**Tenascin (TNC), Homo sapiens [P24821] (entries 1 to 287 of 862)**

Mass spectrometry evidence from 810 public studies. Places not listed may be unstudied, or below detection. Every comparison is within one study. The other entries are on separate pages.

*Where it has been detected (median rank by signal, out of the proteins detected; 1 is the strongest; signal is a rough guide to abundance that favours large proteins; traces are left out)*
  dental pulp; rank 5 of 870 (1 study)
  osteoblasts; rank 31 of 7100 (1 study)
  hippocampal graft (Homo sapiens with Mus musculus); rank 36 of 7600 (1 study)
  medulla-derived Silk-Ovarioids; rank 10 of 580 (1 study)
  synovial membrane; rank 35 of 7000 (1 study)
  DKFZ-BT40 cells; rank 33 of 5600 (1 study)
  SK-N-SH cells (Homo sapiens with Severe acute respiratory syndrome coronavirus 2); rank 36 of 4600 (1 study)
  epiretinal membrane; rank 19 of 1200 (1 study)
  renal proximal tubular epithelial cells; rank 53 of 7500 (1 study)
  pleura; rank 49 of 5500 (1 study)
  cortex-derived Silk-Ovarioids; rank 16 of 580 (1 study)
  outer annulus fibrosus; rank 26 of 1500 (1 study)
  craniopharyngioma; rank 41 of 3600 (1 study)
  DKFZ-BT66 cells; rank 53 of 5700 (1 study)
  nucleus pulposus; rank 21 of 830 (1 study)
  renal proximal tubular epithelial cells (Homo sapiens with BK polyomavirus); rank 66 of 7500 (1 study)
  NP/inner annulus fibrosus; rank 25 of 990 (1 study)
  inner annulus fibrosus; rank 26 of 970 (1 study)
  coronary artery; rank 25 of 880 (1 study)
  lentoid bodies; rank 79 of 8700 (1 study)
  arterial media; rank 24 of 670 (1 study)
  tumor; rank 74 of 6200 (1 study)
  iPSC-derived skeletal muscle cells; rank 32 of 1200 (1 study)
  epidermis of skin equivalent; rank 57 of 3700 (1 study)
  cortical organoids; rank 68 of 4900 (3 studies, 30 to 140)
  spinal cord; rank 28 of 820 (1 study)
  HFFF2 cells; rank 81 of 6700 (1 study)
  articular cartilage superficial zone; rank 11 of 120 (1 study)
  myospheres; rank 50 of 2500 (1 study)
  fibroblasts (Homo sapiens with Murine respirovirus); rank 87 of 7300 (1 study)
  astrocytes (Homo sapiens with Human immunodeficiency virus 1 with Severe acute respiratory syndrome coronavirus 2); rank 76 of 5600 (1 study)
  3D bone model; rank 59 of 3300 (1 study)
  astrocytes (Homo sapiens with Severe acute respiratory syndrome coronavirus 2); rank 78 of 5600 (1 study)
  oral squamous cell carcinoma tissue; rank 43 of 1700 (1 study)
  fibroblastic foci; rank 48 of 2000 (2 studies, 26 to 69)
  Tig120 fibroblasts; rank 66 of 3500 (1 study)
  metastatic pancreatic ductal adenocarcinoma tumor; rank 95 of 7000 (1 study)
  palmar fascia; rank 16 of 160 (1 study)
  annulus fibrosus; rank 13 of 100 (1 study)
  fibroblasts (Homo sapiens with Human betaherpesvirus 5); rank 110 of 6900 (1 study)
  temporal artery; rank 87 of 4200 (1 study)
  carotid atherosclerotic plaque; rank 75 of 3000 (2 studies, 70 to 80)
  MRC-5 cells (Homo sapiens with Simian adenovirus Y25 with Severe acute respiratory syndrome coronavirus 2); rank 100 of 5900 (1 study)
  astrocytes; rank 100 of 5600 (1 study)
  Burkitt lymphoma tumor; rank 100 of 4900 (1 study)
  MRC-5 cells; rank 92 of 3500 (3 studies, 13 to 1700)
  pancreatic neuroendocrine neoplasm; rank 130 of 7000 (1 study)
  fibroblasts; rank 130 of 7000 (4 studies, 65 to 860)
  nasal mucosa; rank 83 of 2400 (2 studies, 51 to 120)
  HK-2 cells (Homo sapiens with Severe acute respiratory syndrome coronavirus 2); rank 120 of 4300 (1 study)
  occipital artery; rank 120 of 4200 (1 study)
  HFFF-TERT fibroblasts (Homo sapiens with Human betaherpesvirus 5); rank 160 of 7000 (2 studies, 77 to 240)
  paraganglioma; rank 110 of 3500 (1 study)
  kidney tubulointerstitium; rank 160 of 6800 (1 study)
  U251 cells; rank 140 of 5400 (3 studies, 110 to 1500)
  oral squamous cell carcinoma; rank 140 of 4600 (1 study)
  femoral artery; rank 130 of 3600 (1 study)
  umbilical artery; rank 51 of 500 (1 study)
  HFF cells infected with parasites (Toxoplasma gondii with Homo sapiens); rank 150 of 4000 (1 study)
  cerebellar white matter; rank 70 of 890 (1 study)
  dental pulp stem cells; rank 160 of 4400 (1 study)
  SCaBER cells; rank 180 of 5400 (1 study)
  aortic valve; rank 150 of 3800 (1 study)
  liver metastasis; rank 200 of 7000 (1 study)
  metastatic tumor; rank 110 of 2100 (1 study)
  glioblastoma tumor; rank 140 of 3100 (1 study)
  melanoma tumor; rank 130 of 2700 (1 study)
  articular cartilage; rank 64 of 630 (3 studies, 11 to 220)
  mesangial cells; rank 210 of 6800 (1 study)
  uterosacral ligament; rank 78 of 870 (1 study)
  cerebellar cortex; rank 75 of 790 (1 study)
  breast tumor; rank 160 of 3200 (9 studies, middle half 99 to 330)
  abdominal aorta; rank 70 of 600 (1 study)
  epithelium overlying fibroblastic foci; rank 150 of 2500 (1 study)
  TIG-3 cells; rank 240 of 6700 (1 study)
  head and neck squamous cell carcinoma tumor; rank 290 of 9200 (1 study)
  spleen; rank 170 of 3200 (1 study)
  lung tumor; rank 220 of 4700 (5 studies, 84 to 410)
  glioblastoma; rank 180 of 3200 (7 studies, 37 to 2300)
  H4 cells; rank 230 of 5100 (1 study)
  muscle-tendon tissue; rank 180 of 3000 (1 study)
  pancreatic tumor stroma; rank 140 of 1900 (1 study)
  sural nerve; rank 100 of 920 (1 study)
  N/TERT-1 keratinocytes; rank 270 of 6900 (1 study)
  pancreatic tumor; rank 240 of 5100 (4 studies, 220 to 270)
  thyroid gland; rank 210 of 4000 (3 studies, 160 to 500)
  HFFF2 cells (Homo sapiens with Human betaherpesvirus 5); rank 280 of 6800 (1 study)
  bile duct; rank 230 of 4600 (1 study)
  high-grade glioma; rank 200 of 3500 (2 studies, 180 to 230)
  skin dermal-epidermal junction; rank 110 of 920 (1 study)
  appendix; rank 160 of 2000 (1 study)
  AC16 cells (Homo sapiens with Severe acute respiratory syndrome coronavirus 2); rank 240 of 4400 (1 study)
  HCA2 fibroblasts; rank 160 of 2000 (1 study)
  prostate; rank 190 of 2500 (5 studies, 67 to 3500)
  WI-38 cells; rank 190 of 2500 (1 study)
  skin fibroblasts; rank 230 of 3800 (9 studies, middle half 120 to 510)
  midbrain organoids; rank 260 of 4400 (2 studies, 120 to 400)
  tooth dentine; rank 43 of 120 (1 study)
  tumor interstitial fluid; rank 190 of 2200 (1 study)
  iPSC-derived astrocytes; rank 330 of 6800 (4 studies, 140 to 1300)
  ovarian tumor; rank 350 of 7300 (3 studies, 340 to 3600)
  carotid artery; rank 190 of 2200 (1 study)
  subplate; rank 120 of 830 (1 study)
  nasal epithelium ALI culture; rank 280 of 4300 (1 study)
  olfactory mucosa; rank 250 of 3300 (1 study)
  glomerulus; rank 180 of 1600 (6 studies, 120 to 450)
  lymph node; rank 200 of 2000 (1 study)
  dermal fibroblasts; rank 340 of 5700 (9 studies, middle half 87 to 1700)
  ileum; rank 270 of 3500 (1 study)
  foreskin fibroblasts; rank 320 of 4900 (2 studies, 19 to 620)
  SK-N-SH cells (Homo sapiens with West Nile virus); rank 260 of 3200 (1 study)
  colon submucosa/wall; rank 250 of 3000 (1 study)
  nasal epithelium ALI culture (Homo sapiens with Severe acute respiratory syndrome coronavirus 2); rank 300 of 4300 (1 study)
  pericytes (Homo sapiens with Human immunodeficiency virus 1 with Severe acute respiratory syndrome coronavirus 2); rank 380 of 6500 (1 study)
  feces; rank 120 of 610 (1 study)
  dermis; rank 200 of 1800 (2 studies, 170 to 230)
  iPSC-derived cardioids; rank 330 of 4600 (1 study)
  ovarian carcinoma; rank 330 of 4400 (1 study)
  Ewing sarcoma cells; rank 430 of 7300 (1 study)
  SK-N-SH cells (Homo sapiens with Japanese encephalitis virus); rank 280 of 3200 (1 study)
  hippocampus; rank 320 of 4100 (4 studies, 270 to 1200)
  dentin; rank 57 of 120 (1 study)
  osteosarcoma cells; rank 440 of 7100 (1 study)
  sonicate fluid; rank 230 of 1900 (2 studies, 58 to 400)
  trophectoderm stem cells; rank 290 of 3000 (1 study)
  striatum; rank 160 of 840 (1 study)
  SK-N-SH cells; rank 320 of 3300 (1 study)
  RPTEC/TERT1 cells; rank 320 of 3300 (2 studies, 230 to 420)
  choroid plexus organoids; rank 450 of 6300 (1 study)
  iPSC-derived podocytes; rank 330 of 3400 (1 study)
  lung fibroblasts on scaffold; rank 110 of 390 (1 study)
  HFF-1 cells (Homo sapiens with Human betaherpesvirus 5); rank 410 of 5100 (1 study)
  liver spheroids; rank 450 of 5900 (1 study)
  skin; rank 340 of 3400 (11 studies, middle half 130 to 440)
  glomeruli; rank 370 of 3800 (2 studies, 90 to 640)
  menstrual blood-derived mesenchymal stem cells; rank 210 of 1300 (1 study)
  DAOY cells; rank 460 of 5900 (2 studies, 260 to 660)
  mitral valve; rank 260 of 1900 (2 studies, 73 to 440)
  bone marrow stromal stem cells; rank 360 of 3700 (1 study)
  thyroid; rank 270 of 1900 (1 study)
  pericytes (Homo sapiens with Severe acute respiratory syndrome coronavirus 2); rank 500 of 6500 (1 study)
  colon; rank 410 of 4300 (8 studies, middle half 240 to 1600)
  uterine fluid; rank 310 of 2400 (1 study)
  Ewing sarcoma xenograft tumors (Homo sapiens with Mus musculus); rank 470 of 5600 (1 study)
  HFFF-TERT fibroblasts (Homo sapiens with Vaccinia virus); rank 530 of 6900 (2 studies, 150 to 900)
  CA1 region of hippocampus; rank 460 of 5300 (1 study)
  white matter; rank 330 of 2600 (5 studies, 190 to 710)
  lymph; rank 100 of 250 (1 study)
  embryoid bodies; rank 450 of 4700 (1 study)
  cartilage; rank 170 of 620 (1 study)
  SGBS preadipocytes; rank 340 of 2600 (1 study)
  wound fluid; rank 180 of 750 (1 study)
  HFFF-TERT fibroblasts (Homo sapiens with human cytomegalovirus); rank 520 of 5800 (1 study)
  skull; rank 450 of 4200 (2 studies, 390 to 500)
  KURAMOCHI cells; rank 490 of 5100 (1 study)
  colorectal tumor; rank 440 of 4000 (5 studies, 74 to 720)
  bronchial epithelial cells (Homo sapiens with Severe acute respiratory syndrome coronavirus 2); rank 510 of 5400 (1 study)
  HFFF-TERT fibroblasts; rank 580 of 6900 (2 studies, 120 to 1000)
  kidney tubular epithelial cells; rank 680 of 9200 (1 study)
  kidney tubules; rank 500 of 5000 (1 study)
  cartilage chondrocytes; rank 400 of 3100 (1 study)
  medulloblastoma tumor; rank 660 of 8300 (1 study)
  HFF-1 cells (Homo sapiens with Monkeypox virus); rank 410 of 3000 (1 study)
  iPSC-derived astrocytes (Homo sapiens with JC polyomavirus); rank 640 of 7600 (1 study)
  bronchial epithelial cells (Homo sapiens with Severe acute respiratory syndrome-related coronavirus); rank 550 of 5400 (1 study)
  lymph node perfusate; rank 290 of 1500 (1 study)
  K029A cells; rank 600 of 6300 (1 study)
  medial ganglionic eminence; rank 210 of 760 (1 study)
  fibroblasts (Homo sapiens with human cytomegalovirus); rank 630 of 6600 (1 study)
  Hs68 cells; rank 260 of 1200 (1 study)
  HFE145 cells; rank 380 of 2400 (1 study)
  NCI-H838 cells; rank 440 of 3100 (1 study)
  kidney; rank 440 of 2800 (8 studies, middle half 170 to 550)
  SW1990 cells; rank 710 of 7000 (1 study)
  skull bone marrow; rank 560 of 4300 (1 study)
  amnion; rank 400 of 2100 (1 study)
  amniotic fluid; rank 360 of 1700 (2 studies, 340 to 390)
  lateral ganglionic eminence; rank 250 of 770 (1 study)
  pancreas; rank 720 of 6400 (2 studies, 710 to 730)
  bronchial epithelial cells; rank 560 of 3700 (3 studies, 450 to 590)
  kidney cortex; rank 520 of 3100 (3 studies, 270 to 580)
  urinary bladder; rank 530 of 3100 (2 studies, 280 to 770)
  dorsal subventricular zone; rank 270 of 770 (1 study)
  organotypic epidermis; rank 790 of 6700 (1 study)
  lung; rank 550 of 3100 (11 studies, middle half 360 to 730)
  SK-MEL-2 cells; rank 800 of 6600 (1 study)
  thoracic aorta; rank 820 of 6800 (1 study)
  SK-MEL-28 cells; rank 840 of 7000 (2 studies, 760 to 930)
  SUM159PT cells; rank 760 of 5500 (5 studies, 120 to 3100)
  air-liquid interface bronchial epithelial cultures (Homo sapiens with Rhinovirus C); rank 450 of 1900 (1 study)
  keratinocytes; rank 650 of 4000 (2 studies, 260 to 1000)
  brain; rank 690 of 4500 (4 studies, 110 to 1400)
  breast; rank 510 of 2300 (6 studies, 200 to 960)
  tubulointerstitium; rank 380 of 1300 (1 study)
  meninges; rank 570 of 2800 (2 studies, 280 to 860)
  tonsil; rank 650 of 3600 (2 studies, 250 to 1100)
  ReN-derived astrocytes; rank 520 of 2300 (1 study)
  diffuse intrinsic pontine glioma cells; rank 620 of 3300 (1 study)
  esophagus; rank 740 of 4600 (4 studies, 230 to 1400)
  olfactory bulb; rank 600 of 3000 (2 studies, 520 to 680)
  intrahepatic cholangiocarcinoma cell lines; rank 560 of 2700 (1 study)
  SK-MEL-239 cells; rank 770 of 4700 (1 study)
  HFF-1 cells; rank 780 of 4700 (4 studies, 260 to 2800)
  dentate gyrus; rank 810 of 4900 (1 study)
  sputum; rank 360 of 960 (1 study)
  prefrontal cortex; rank 840 of 5100 (2 studies, 520 to 1200)
  U-87 MG cells; rank 850 of 5200 (4 studies, 140 to 1600)
  induced neurons; rank 1000 of 7600 (3 studies, 150 to 4300)
  1BR3-hTERT cells; rank 1000 of 7400 (1 study)
  SCC13 cells; rank 790 of 4400 (1 study)
  pericytes; rank 970 of 6500 (1 study)
  synovial fluid; rank 240 of 400 (2 studies, 160 to 320)
  synovial fibroblasts; rank 560 of 2200 (3 studies, 50 to 750)
  cerebral cortex; rank 900 of 5500 (5 studies, 240 to 2100)
  SNU-423 cells; rank 980 of 6600 (1 study)
  urine; rank 400 of 1100 (11 studies, middle half 310 to 480)
  gastric tumor stroma; rank 480 of 1500 (1 study)
  blood serum; rank 260 of 450 (5 studies, 45 to 700)
  SNU-387 cells; rank 1000 of 6300 (2 studies, 180 to 1800)
  entorhinal cortex; rank 880 of 4800 (1 study)
  teratoma; rank 750 of 3400 (1 study)
  colon mucosa; rank 740 of 3300 (3 studies, 230 to 1100)
  breast lobules; rank 390 of 900 (1 study)
  substantia nigra; rank 750 of 3200 (4 studies, 200 to 1000)
  gingiva; rank 500 of 1400 (1 study)
  vertebra; rank 1000 of 5700 (1 study)
  medulloblastoma; rank 1200 of 7700 (2 studies, 640 to 1700)
  alveolar type 2 epithelial cells; rank 680 of 2600 (1 study)
  vertebral bone marrow; rank 370 of 760 (1 study)
  mural thrombus; rank 560 of 1700 (1 study)
  bronchoalveolar lavage fluid; rank 580 of 1800 (5 studies, 420 to 2800)
  surgical drain fluid; rank 570 of 1700 (1 study)
  cerebral organoids; rank 1100 of 6100 (7 studies, 45 to 2300)
  iPSC-derived neural cells; rank 1300 of 8300 (1 study)
  terminal ileum; rank 540 of 1500 (1 study)
  cardiac organoids; rank 1000 of 5200 (2 studies, 930 to 1100)
  bronchoalveolar lavage fluid (Homo sapiens with Severe acute respiratory syndrome coronavirus 2); rank 380 of 720 (1 study)
  skeletal muscle; rank 820 of 3200 (5 studies, 59 to 1400)
  pancreatic stroma; rank 660 of 2000 (1 study)
  bone marrow mesenchymal stem cells; rank 1100 of 5500 (2 studies, 130 to 2100)
  bone marrow mesenchymal stromal cells; rank 1000 of 4800 (2 studies, 650 to 1400)
  adrenal gland; rank 1200 of 6900 (2 studies, 830 to 1600)
  CuFi-5 cells; rank 900 of 3700 (1 study)
  blood plasma; rank 360 of 590 (11 studies, middle half 310 to 450)
  frontal cortex; rank 930 of 3900 (4 studies, 610 to 2100)
  lung adenocarcinoma cells; rank 1100 of 5600 (3 studies, 520 to 1400)
  pelvis; rank 1100 of 5400 (1 study)
  HaCaT cells (Homo sapiens with Human alphaherpesvirus 1); rank 1100 of 5800 (1 study)
  urothelial cells (Homo sapiens with BK polyomavirus); rank 1300 of 7500 (1 study)
  pancreatic tumor epithelium; rank 860 of 3200 (1 study)
  blood; rank 470 of 950 (1 study)
  drain fluid; rank 590 of 1500 (1 study)
  colorectal adenoma; rank 1100 of 5200 (2 studies, 1000 to 1200)
  honeycomb cyst airway; rank 920 of 3500 (1 study)
  GSC456 glioblastoma stem cells; rank 1300 of 7000 (1 study)
  kidney organoids; rank 920 of 3500 (1 study)
  infrarenal aorta; rank 760 of 2300 (1 study)
  bone marrow-derived mesenchymal stromal cells; rank 400 of 650 (1 study)
  melanoma; rank 1400 of 7300 (3 studies, 120 to 3000)
  distal colon; rank 640 of 1600 (1 study)
  SCC-25 cells; rank 940 of 3300 (1 study)
  intestine; rank 810 of 2400 (2 studies, 760 to 860)
  HaCaT cells; rank 1300 of 5800 (5 studies, 980 to 4600)
  heart left ventricle; rank 1200 of 5500 (3 studies, 790 to 1400)
  motor cortex; rank 920 of 3000 (1 study)
  LM2 cells; rank 1400 of 7400 (1 study)
  iPSC-derived cardiac cells; rank 1400 of 6800 (1 study)
  alveoli; rank 640 of 1400 (1 study)
  cytotrophoblast progenitor cells; rank 930 of 2900 (1 study)
  SU.86.86 cells; rank 1500 of 7900 (1 study)
  WM239A cells; rank 1500 of 7200 (1 study)
  jejunal mucosa; rank 1400 of 6400 (1 study)
  MD55A3 cells; rank 1500 of 7700 (1 study)
  iPSC-derived macrophages; rank 1500 of 7200 (2 studies, 1400 to 1500)
  proximal tubular epithelial cells; rank 1400 of 6400 (1 study)
  HMC3 cells; rank 1600 of 8100 (2 studies)
  anus; rank 920 of 2600 (1 study)
  intracellular in epithelial cells (Pseudomonas aeruginosa with Homo sapiens); rank 1200 of 4200 (1 study)
  BJ-5ta cells; rank 1500 of 6400 (1 study)
  patient-derived glioblastoma cells; rank 1200 of 4100 (1 study)
  hTERT RPE-1 cells; rank 1500 of 6100 (2 studies, 350 to 2600)
  granulosa cells; rank 1300 of 4600 (3 studies, 910 to 1600)
  iPSC-derived myoblasts; rank 1500 of 5700 (1 study)
  follicular fluid; rank 610 of 980 (1 study)
  rectal cancer; rank 1200 of 4000 (1 study)
  CFPAC-1 cells; rank 920 of 2200 (2 studies, 580 to 1300)
  exocrine pancreas parenchyma; rank 980 of 2500 (1 study)